== Homo sapiens BARHL1 (BarH-like 1 homeobox protein) [Q9BZE3] ==

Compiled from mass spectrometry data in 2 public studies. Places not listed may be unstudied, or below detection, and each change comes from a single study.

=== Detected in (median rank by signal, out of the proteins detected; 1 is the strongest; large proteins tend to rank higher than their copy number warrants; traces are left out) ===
• medulloblastoma: rank 1600 of 8200 (1 study)
• medulloblastoma tumor: rank 1600 of 8300 (1 study)
• HSB-2 cells: rank 2200 of 3300 (1 study)